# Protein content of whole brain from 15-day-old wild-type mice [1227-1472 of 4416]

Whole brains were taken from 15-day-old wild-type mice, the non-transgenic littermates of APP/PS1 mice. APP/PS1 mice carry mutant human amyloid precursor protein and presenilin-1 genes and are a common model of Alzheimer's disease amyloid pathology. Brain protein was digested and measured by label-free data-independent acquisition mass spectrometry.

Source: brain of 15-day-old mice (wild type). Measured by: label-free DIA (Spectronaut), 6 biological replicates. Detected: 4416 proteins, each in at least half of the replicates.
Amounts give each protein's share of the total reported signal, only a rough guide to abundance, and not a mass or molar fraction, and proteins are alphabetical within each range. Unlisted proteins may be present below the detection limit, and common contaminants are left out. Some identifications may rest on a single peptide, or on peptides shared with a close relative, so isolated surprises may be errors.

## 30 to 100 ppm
Abhd6; Abr; Acox1; Actr10; Afdn; Agfg1; Agk; Ahsg; Ak2; Aldh1b1; Aldh9a1; Alg2; Api5; Arfgap2; Arhgap26; Arhgap5; Arl6ip5.
Armc6; Arrb1; Asns; Ass1; Atg3; Atp1b3; Atp5mg; Atxn10; Bcat1; Bles03; Blvra; Blvrb; Btbd8; C1qbp; C3; Cab39; Cacna2d3.
Capn5; Cask; Cbr3; Cbs; Cbx3; Celf1; Cep170; Chchd2; Chgb; Cmas; Cnn3; Cnot1; Cntn6; Copg1; Cops3; Cops6; Cops7a.
Cpd; Cpne1; Cpsf6; Crtac1; Csnk2a2; Cstb; Cul1; Cul5; Cyp46a1; Dag1; Ddx17; Ddx19a; Dek; Dgkz; Diras1; Dlgap3; Dlst.
Dnajb1; Dnajc7; Dync1i2; Ecpas; Eef1d; Ehd1; Eif2s3x; Eif3d; Eipr1; Elp1; Emc2; Eml1; Ensa; Erc1; Erp44; Etfdh; Evl.
Exoc2; Fbxo2; Fech; Fermt2; Flii; Flna; Fn3krp; Fsd1l; Gaa; Gabrb3; Gfod1; Ggt7; Gipc1; Gltp; Gmpr; Gna13; Gnai3.
Gpc1; Gria3; Gss; Gtf2i; H2az1/H2az2; Habp4; Hars1; Hdhd2; Hmgcl; Hnmt; Hnrnpa2b1; Hspg2; Igsf21; Impdh2; Ipo4; Ist1; Isyna1.
Lamc1; Lamtor2; Larp1; Letm1; Lin7a; Llgl1; Lmnb2; Macroh2a1; Map7d1; Mtatp8; Mtch1; Myg1; Nae1; Nagk; Nckipsd; Ncoa5; Ndrg1.
Ndufb11; Ndufb8; Ndufv3; Nid1; Nif3l1; Nomo1; Nova2; Nploc4; Nt5dc3; Oxsr1; Paip1; Pak2; Pfas; Pfdn5; Pfdn6; Pgm3; Pip4k2a.
Pip4k2c; Pitrm1; Pls3; Plxna2; Plxnb2; Plxnd1; Ppm1g; Ppp1r1a; Ppp6c; Praf2; Prickle2; Prpf8; Prps1; Pten; Ptn; Pycr3; Uncharacterized protein C1orf198 homolog (Q8C3W1).
Rab12; Rab21; Rab3gap1; Rab5a; Rabggta; Rabl6; Ramac; Rangap1; Rbbp4; Rbm14; Rbmxl1; Rcn2; Relch; Ric8a; Rpl18a; Rpl19; Rpl39.
Rpl9; Rps29; Ryr2; Scamp3; Sec13; Sec22b; Serpinb6; Serpinh1; Sestd1; Setd7; Sf3a3; Sgtb; Shmt2; Shtn1; Slc17a6; Slc27a4; Slc44a2.
Smarcc2; Snrpa1; Snu13; Sorbs2; Spag7; Srpk2; Srsf4; Srsf6; Stmn3; Tagln2; Taok1; Tbc1d10b; Tbca; Tenm2; Tmem33; Tmod2; Tnr.
Tomm22; Tpm4; Tra2b; Trim32; Tsr2; Ttc7b; Tubal3; Twf1; Txndc12; Txndc17; Ube2v2; Ubfd1; Ubr4; Uchl3; Ufc1; Uggt1; Unc13a.
Vps11; Vps18; Vps26a; Vps28; Vta1; Wasl; Wdr77; Ybx1.